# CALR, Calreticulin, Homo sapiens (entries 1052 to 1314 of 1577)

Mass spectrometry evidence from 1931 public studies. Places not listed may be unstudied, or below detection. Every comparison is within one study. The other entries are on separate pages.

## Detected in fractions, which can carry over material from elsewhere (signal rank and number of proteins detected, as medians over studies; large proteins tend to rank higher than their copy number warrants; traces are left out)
• KM12L4a cells, culture medium; #79 of 2700 (1 study)
• lung microvascular endothelial cells, culture medium; #26 of 300 (1 study)
• Jurkat cells, extracellular vesicles; #110 of 4600 (1 study)
• skin, amyloid fibril extract; #68 of 1900 (1 study)
• brain microvascular endothelial cells, culture medium; #66 of 1700 (1 study)
• brain microvessels, microvessels; #65 of 1600 (1 study)
• HIPEC cells, extracellular vesicles (Homo sapiens with Human betaherpesvirus 5); #77 of 2300 (1 study)
• pancreatic cancer cell lines, nucleus; #86 of 2800 (1 study)
• amniotic epithelial cells, culture medium; #50 of 890 (1 study)
• RPMI 8226 cells, cell surface; #90 of 2900 (2 studies, 77 to 100)
• dermal fibroblasts, culture medium; #64 of 1500 (2 studies, 35 to 94)
• BEAS-2B cells, cytoplasm; #100 of 3800 (1 study)
• bone marrow, extracellular vesicles; #53 of 950 (1 study)
• HUVEC, culture medium; #96 of 3100 (1 study)
• amniotic mesenchymal stem cells, culture medium; #54 of 970 (1 study)
• THP-1 cells, culture medium; #77 of 2000 (1 study)
• keratinocytes, culture medium; #66 of 1400 (2 studies, 21 to 110)
• H1703 cells, culture medium; #58 of 1100 (1 study)
• U937 cells, culture medium; #81 of 2100 (1 study)
• Huh7 cells, cytoplasm; #140 of 5700 (1 study)
• trophectoderm stem cells, nanovesicles; #83 of 2100 (1 study)
• DiFi cells, supermeres; #60 of 1100 (2 studies, 17 to 100)
• MIA PaCa-2 cells, soluble fraction; #83 of 2000 (1 study)
• virions (Human betaherpesvirus 5 with Homo sapiens); #90 of 2300 (2 studies, 82 to 97)
• hemodialysis filter membrane eluate, eluate; #61 of 1000 (1 study)
• PNT2 cells, membranes; #110 of 3000 (1 study)
• MHCC97L cells, culture medium; #64 of 1100 (1 study)
• adipocytes, culture medium; #78 of 1600 (1 study)
• NGP cells, plasma membrane; #150 of 5500 (1 study)
• trophectoderm stem cells, cell surface; #63 of 1000 (1 study)
• HCT116 cells, membranes; #110 of 3100 (2 studies, 22 to 200)
• Ewing sarcoma xenograft tumors, plasma membrane (Homo sapiens with Mus musculus); #88 of 1800 (1 study)
• bronchial epithelial cells, mucus; #130 of 4000 (1 study)
• N/TERT keratinocytes, culture medium; #56 of 740 (1 study)
• THP-1 macrophages, culture medium; #72 of 1200 (3 studies, 66 to 120)
• nasal epithelial cells, mucus; #130 of 4000 (1 study)
• monocyte-derived macrophages, culture medium; #64 of 930 (1 study)
• retina, RIPA buffer extract; #140 of 4600 (1 study)
• leukocyte- and platelet-rich fibrin, culture medium; #64 of 900 (1 study)
• BxPC-3 cells, culture medium; #110 of 2600 (1 study)
• Huh7 cells, culture medium; #82 of 1400 (1 study)
• MCF7 cells, membrane and organelle fraction; #93 of 1800 (1 study)
• glioblastoma cells, culture medium; #110 of 2300 (2 studies, 79 to 130)
• MCF10A cells, extracellular vesicles; #60 of 740 (2 studies, 2 to 120)
• iPSC-derived astrocytes, extracellular vesicles (Homo sapiens with JC polyomavirus); #130 of 3600 (1 study)
• LAPC-4 cells, extracellular vesicles; #170 of 5600 (1 study)
• platelets, secretome; #97 of 1900 (1 study)
• H1650 cells, culture medium; #60 of 730 (1 study)
• MDA-MB-231 cells, mitochondria; #100 of 2100 (1 study)
• K562 cells, NP-40-soluble fraction; #170 of 5400 (1 study)
• bone marrow mesenchymal stem cells, culture medium; #62 of 760 (2 studies, 21 to 100)
• fetal cortex cerebroids, cellular CHAPS-soluble fraction; #120 of 2700 (1 study)
• lung adenocarcinoma cell lines, membranes; #110 of 2200 (1 study)
• amniotic fluid, depleted of abundant proteins (Homo sapiens with Human cytomegalovirus); #71 of 960 (1 study)
• placental mesenchymal stromal cells, extracellular vesicles; #68 of 880 (1 study)
• lung cancer cell lines, culture medium; #150 of 4100 (1 study)
• umbilical vein endothelial cells, mitochondria (Homo sapiens with Acinetobacter baumannii); #120 of 2600 (1 study)
• circulating angiogenic cells, culture medium; #78 of 1100 (1 study)
• dental pulp stem cells, culture medium; #110 of 2300 (1 study)
• A549 cells, late endosomes (Homo sapiens with Influenza A virus); #210 of 7200 (1 study)
• fibroblasts, cytosol (Homo sapiens with Murine respirovirus); #190 of 5900 (1 study)
• A431 cells, culture medium; #84 of 1100 (1 study)
• SU-DHL-5 cells, chromatin; #150 of 3400 (1 study)
• pancreatic cancer cell lines, culture medium; #140 of 2900 (2 studies, 110 to 160)
• stem cells from human exfoliated deciduous teeth, culture medium; #120 of 2100 (1 study)
• WI-26 fibroblasts, culture medium; #110 of 2000 (1 study)
• MDA-MB-231 cells, cytosol; #170 of 4200 (1 study)
• cerebral cortex, microvessels; #210 of 6100 (1 study)
• HepG2 cells, culture medium; #90 of 1100 (1 study)
• HEK293 cells, exported nanoparticle-condensate complexes; #140 of 2500 (1 study)
• SUIT-2 cells, culture medium; #120 of 1900 (1 study)
• MHCCLM3 cells, extracellular vesicles; #100 of 1500 (1 study)
• HL-60 cells, SMA-resistant membranes; #100 of 1400 (1 study)
• HBEC3-KT cells, culture medium; #59 of 460 (1 study)
• HEK293 cells, cytosol; #130 of 2200 (2 studies, 100 to 160)
• HEK293F cells, cytoplasm; #210 of 5700 (1 study)
• bone marrow mesenchymal stromal cells, culture medium; #94 of 1100 (2 studies, 27 to 160)
• 16HBE14o- cells, microvesicles (Homo sapiens with Mycobacteroides abscessus); #190 of 4500 (1 study)
• bronchial epithelial cells, apical secretome; #64 of 500 (1 study)
• stomach, ultrafiltrate below 10 kDa; #120 of 1700 (1 study)
• iPSC-derived astrocytes, extracellular vesicles; #170 of 3600 (1 study)
• fibroblasts, cytosol; #230 of 6100 (1 study)
• SK-BR-3 cells, membranes; #140 of 2500 (1 study)
• endometrial tumor, extracellular vesicles; #88 of 900 (1 study)
• U2OS cells, mitochondria; #140 of 2100 (1 study)
• myeloma plasma cells, cell surface; #130 of 2000 (1 study)
• N/TERT keratinocytes, cell surface; #160 of 2800 (1 study)
• CD4+ T cells, cell surface; #61 of 420 (1 study)
• mesenchymal stem cells, culture medium; #93 of 950 (1 study)
• adipocytes, extracellular vesicles; #93 of 920 (1 study)
• trophectoderm stem cells, extracellular vesicles; #150 of 2300 (1 study)
• PANC-1 cells, culture medium; #140 of 2200 (2 studies, 120 to 170)
• adipose-derived mesenchymal stromal cells, culture medium; #92 of 870 (4 studies, 74 to 120)
• HEK293 cells, nucleoplasm; #190 of 3700 (2 studies, 100 to 280)
• breast cancer bone metastatic cells, Dact1 condensates; #100 of 1100 (1 study)
• iPSC-derived cortical neurons, insoluble fraction; #180 of 3200 (1 study)
• SUM159PT cells, lipid droplets; #81 of 620 (1 study)
• MRC-5 cells, membranes; #140 of 1800 (2 studies, 58 to 220)
• gastric mucus, mucus; #100 of 970 (1 study)
• MDA-MB-231 cells, extracellular vesicles; #140 of 1800 (7 studies, 38 to 550)
• hTERT-RPE1 cells, culture medium; #78 of 540 (1 study)
• frontal cortex, aggregate-depleted supernatant; #130 of 1500 (1 study)
• iPSC-derived cardiomyocytes, culture medium; #130 of 1500 (1 study)
• tumoroids, culture medium; #98 of 760 (1 study)
• dermis, salt-extractable matrix; #92 of 640 (1 study)
• LS1034 cells, culture medium; #280 of 5700 (1 study)
• aorta, anion exchange late peak; #130 of 1200 (1 study)
• SH-SY5Y cells, cell surface; #180 of 2300 (1 study)
• virions (Zaire ebolavirus with Homo sapiens); #220 of 3300 (1 study)
• salivary pellicle, pellicle; #80 of 450 (1 study)
• HS-5 cells, culture medium; #170 of 1900 (1 study)
• HCC4018 cells, culture medium; #150 of 1500 (1 study)
• RS4;11 cells, cell surface; #200 of 2600 (1 study)
• substantia nigra pars compacta, neuromelanin granules; #130 of 1200 (1 study)
• red blood cells, membranes; #130 of 1100 (1 study)
• stomach, ultrafiltrate fraction (<10 kDa); #81 of 410 (1 study)
• SW480 cells, culture medium; #240 of 3700 (2 studies, 170 to 320)
• cerebral cortex, synaptoneurosomes; #300 of 5400 (1 study)
• JEG-3 cells, extracellular vesicles (Homo sapiens with Zika virus); #160 of 1600 (1 study)
• aortic valve, extracellular vesicles; #120 of 900 (1 study)
• LNCaP cells, extracellular vesicles; #250 of 3800 (1 study)
• HEK293 cells, nucleus; #140 of 1200 (1 study)
• SW1573 cells, culture medium; #130 of 970 (1 study)
• COLO 205 cells, culture medium; #200 of 2200 (1 study)
• liver, mitochondria; #95 of 520 (1 study)
• neuroblastoma tumoroids, culture medium; #150 of 1200 (1 study)
• skin, cellular extract; #160 of 1500 (1 study)
• HaCaT cells, culture medium; #150 of 1200 (2 studies, 90 to 200)
• mesenchymal stromal cells, extracellular vesicles; #200 of 2200 (1 study)
• endometrial stromal cells, culture medium; #110 of 620 (1 study)
• HEK293T cells, lysosomes; #230 of 2700 (1 study)
• ascites, extracellular vesicles; #170 of 1600 (2 studies, 140 to 200)
• Jurkat cells, SMA-resistant membranes; #170 of 1500 (1 study)
• fibroblasts, culture medium; #140 of 970 (2 studies, 74 to 200)
• Man-13 embryonic stem cells, culture medium; #220 of 2300 (1 study)
• H3255 cells, culture medium; #130 of 840 (1 study)
• carotid atherosclerotic plaque, extracellular vesicles; #140 of 980 (2 studies, 89 to 200)
• H522 cells, culture medium; #160 of 1300 (1 study)
• MDA-MB-468 cells, culture medium; #230 of 2400 (1 study)
• primary NK cells, extracellular vesicles; #190 of 1700 (1 study)
• platelets, extracellular vesicles; #110 of 570 (2 studies, 91 to 130)
• TOM-1 cells, cell surface; #220 of 2300 (1 study)
• MDA-MB-231 cells, culture medium; #250 of 2800 (2 studies, 130 to 370)
• MOLM-14 cells, extracellular vesicles; #250 of 2800 (1 study)
• bronchoalveolar lavage fluid, depleted of abundant proteins; #190 of 1700 (1 study)
• KU812 cells, RNA-binding proteome; #180 of 1400 (1 study)
• endothelial cells, soluble fraction; #110 of 530 (1 study)
• omentum, extracellular matrix; #130 of 730 (1 study)
• HEK293F cells, sucrose cushion pellet; #220 of 2000 (1 study)
• iPSC-derived astrocytes, culture medium; #270 of 3100 (1 study)
• vascular smooth muscle cells, extracellular matrix; #110 of 480 (1 study)
• JEG-3 cells, extracellular vesicles; #200 of 1600 (1 study)
• hippocampus, lysis buffer extract; #320 of 4300 (1 study)
• plasma cells, cell surface; #290 of 3500 (1 study)
• aorta, whole extract; #180 of 1200 (1 study)
• neutrophils, cytosol; #200 of 1500 (1 study)
• HEK293T cells, extracellular vesicles; #290 of 3400 (2 studies, 200 to 380)
• lung, extracellular vesicles; #220 of 1800 (1 study)
• brain white matter, myelin; #340 of 4600 (1 study)
• HPDE H6c7 cells, culture medium; #120 of 510 (1 study)
• BLaER1 cells, chromatin; #360 of 4800 (1 study)
• HEK293F cells, cytosol; #280 of 2900 (1 study)
• HF-TERT fibroblasts, cell surface (Homo sapiens with human cytomegalovirus); #220 of 1700 (1 study)
• NCI-H2081 cells, culture medium; #200 of 1400 (1 study)
• H1975 cells, culture medium; #160 of 920 (2 studies, 120 to 200)
• T cells, extracellular vesicles; #130 of 560 (1 study)
• cerebrospinal fluid, depleted of abundant proteins; #150 of 750 (3 studies, 130 to 210)
• naive pluripotent stem cells, chromatin; #410 of 5600 (1 study)
• lung fibroblasts, extracellular matrix; #160 of 850 (1 study)
• HL-60 cells, nucleus; #220 of 1600 (2 studies, 200 to 250)
• hippocampus, RIPA buffer extract; #360 of 4200 (1 study)
• aortic valve, core matrisome extract; #150 of 740 (1 study)
• liver, S9 fraction; #170 of 850 (1 study)
• HCC4011 cells, culture medium; #170 of 850 (1 study)
• H69AR cells, membranes; #170 of 830 (1 study)
• HEK293 cells, extracellular vesicles; #160 of 770 (1 study)
• vascular smooth muscle cells, extracellular vesicles; #290 of 2300 (2 studies, 220 to 360)
• liver, RIPA-insoluble fraction; #240 of 1600 (1 study)
• articular cartilage explants, culture medium; #130 of 460 (1 study)
• substantia nigra, neuromelanin granules; #250 of 1800 (1 study)
• endothelial cell-pericyte junctions, cell-cell junctions; #150 of 630 (1 study)
• SUP-B15 cells, cell surface; #300 of 2300 (1 study)
• atherosclerotic plaque, culture medium; #140 of 470 (1 study)
• breast adipose tissue, extracellular vesicles; #300 of 2300 (1 study)
• RPE1 cells, DNA-protein cross-links; #300 of 2200 (1 study)
• CD8+ T cells, extracellular vesicles; #160 of 580 (1 study)
• AsPC-1 cells, culture medium; #240 of 1300 (1 study)
• adipose-derived stem cells, culture medium; #170 of 700 (1 study)
• dermal fibroblasts, extracellular matrix; #240 of 1400 (1 study)
• HEK293 cells, culture medium; #280 of 1900 (2 studies, 100 to 470)
• HFFF-TERT fibroblasts, cell surface; #230 of 1200 (1 study)
• MHCC97L cells, extracellular vesicles; #260 of 1500 (1 study)
• rhabdomyosarcoma cells, membranes; #460 of 4500 (1 study)
• H2228 cells, culture medium; #250 of 1300 (1 study)
• LoVo cells, culture medium; #320 of 2100 (1 study)
• MCF7 cells, nucleus; #220 of 980 (1 study)
• HUVEC, extracellular matrix deposit; #290 of 1700 (1 study)
• cerebral organoids, extracellular vesicles; #250 of 1300 (1 study)
• blood, depleted of abundant proteins; #240 of 1100 (1 study)
• BJAB cells, cell surface; #230 of 940 (1 study)
• SH-SY5Y cells, mitochondria; #410 of 3000 (1 study)
• prefrontal cortex, large extracellular vesicles; #240 of 1100 (1 study)
• blood plasma, depleted of abundant proteins; #360 of 2200 (7 studies, 230 to 630)
• blood serum, depleted of abundant proteins; #270 of 1100 (2 studies, 250 to 290)
• MRC-5 cells, extracellular vesicles; #230 of 860 (2 studies, 220 to 250)
• ARPE-19 cells, extracellular vesicles; #330 of 1700 (1 study)
• PANC-1 cells, extracellular vesicles; #410 of 2500 (1 study)
• HCT116 cells, mitochondria; #430 of 2700 (1 study)
• white matter, extracellular vesicles; #490 of 3500 (1 study)
• induced pluripotent stem cells, culture medium; #330 of 1600 (1 study)
• HCC4006 cells, culture medium; #240 of 850 (1 study)
• 16HBE14o- cells, extracellular vesicles; #240 of 830 (1 study)
• HT-29 cells, culture medium; #400 of 2200 (1 study)
• U2OS cells, nucleus; #480 of 3100 (1 study)
• HCT116 cells, nucleus; #520 of 3500 (3 studies, 200 to 690)
• endothelial cells, extracellular vesicles; #290 of 1100 (1 study)
• fetal cortex cerebroids, soluble ECM fraction; #470 of 2800 (1 study)
• BEL-1 cells, cell surface; #430 of 2300 (1 study)
• OVCAR-8 cells, cell surface; #330 of 1300 (1 study)
• MDA-MB-231 cells, sheddome supernatant; #410 of 2100 (1 study)
• substantia nigra, synaptosomes; #300 of 1100 (1 study)
• AC16 cells, extracellular vesicles; #410 of 2000 (1 study)
• A549 cells, culture medium; #500 of 2900 (2 studies, 85 to 920)
• BEAS-2B cells, nucleus; #560 of 3600 (1 study)
• IMR-90 cells, soluble fraction; #790 of 7100 (1 study)
• foreskin fibroblasts, nucleus; #630 of 4500 (1 study)
• aorta, heparin cation exchange peak; #420 of 1900 (1 study)
• HEK293T cells, FUS droplets; #500 of 2400 (1 study)
• U2OS cells, microtubule-enriched residue; #560 of 2800 (1 study)
• lung, insoluble fraction; #390 of 1400 (1 study)
• KE-37 cells, centrosomes; #580 of 3000 (1 study)
• SEM cells, cell surface; #520 of 2400 (1 study)
• RL95-2 cells, extracellular vesicles; #400 of 1400 (1 study)
• RPE1 cells, chromatin; #720 of 4600 (1 study)
• angular gyrus, Sarkosyl-soluble fraction; #700 of 4000 (1 study)
• HT-29 cells, extracellular vesicles; #540 of 2300 (1 study)
• breast fibroblasts, extracellular vesicles; #490 of 1900 (1 study)
• iPSC-derived motor neurons, synaptosomes; #680 of 3300 (1 study)
• MDA-MB-231 cells, nucleus; #800 of 4600 (1 study)
• C91/PL cells, virions (Homo sapiens with Human T-lymphotropic virus 1); #540 of 2100 (1 study)
• colorectal cancer organoids, culture medium; #720 of 3700 (1 study)
• ARH-77 cells, cell surface; #600 of 2500 (1 study)
• IMR-90 cells, insoluble fraction; #1100 of 7300 (1 study)
• MIA PaCa-2 cells, membranes; #620 of 2300 (1 study)
• EBV B lymphoblastoid cells, cell surface; #690 of 2700 (1 study)
• H1299 cells, nuclear inclusions; #770 of 3300 (1 study)
• brain, sarkosyl-insoluble fraction; #670 of 2500 (1 study)
• brain microvascular endothelial cells, extracellular vesicles; #840 of 2900 (1 study)
• iPSC-derived cardiac fibroblast matrix, decellularized extracellular matrix; #1200 of 5700 (1 study)
• NCI-H358 cells in decellularized lung scaffold, extracellular matrix extract (Homo sapiens with Rattus norvegicus); #870 of 3000 (1 study)
• HEK293 cells, polysome fractions 9-10; #860 of 2900 (1 study)
• angular gyrus, sarkosyl-insoluble fraction; #1500 of 7500 (1 study)

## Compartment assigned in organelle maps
• endoplasmic reticulum; MRC-5 cells, fibroblasts, HFFF2 cells, U2OS cells, liver, HEK293 cells, SGBS adipocytes, THP-1 cells, iNeurons, CFBE41o- cells, A549 cells

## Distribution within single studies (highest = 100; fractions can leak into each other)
• hCMEC/D3 cells crude membranes 100, hCMEC/D3 cells plasma membrane 62, HBMEC/ciB cells crude membranes 44, HBMEC/ciB cells plasma membrane 29
• HCC1569 cells 100, HCC1187 cells 88, BT-549 cells 81, HCC70 cells 78, down to LCC2 cells 37
• hepatocytes 100, Kupffer cells 53, hepatic stellate cells 46, liver sinusoidal endothelial cells 25
• foreskin fibroblasts 100, induced pluripotent stem cells 35, embryoid bodies 34
• foreskin fibroblasts 100, embryonic stem cells 51, embryoid bodies 50
• foreskin fibroblasts 100, embryoid bodies 55, embryonic stem cells 51
• BV-173 cells cell surface 100, TOM-1 cells cell surface 36, RS4;11 cells cell surface 33, SUP-B15 cells cell surface 30, down to KOPN-8 cells cell surface 2
• HL-60 cells 100, Kasumi-1 cells 75, NB4 cells 71, ME-1 cells 66, down to RS4;11 cells 16
• RPMI-7951 cells 100, A375 cells 55, SH-4 cells 52, SK-MEL-3 cells 45, down to SK-MEL-1 cells 32
• BE-13 cells 100, PEER cells 92, MOLT-13 cells 90, MOLT-16 cells 74, down to COG-LL-402h cells 34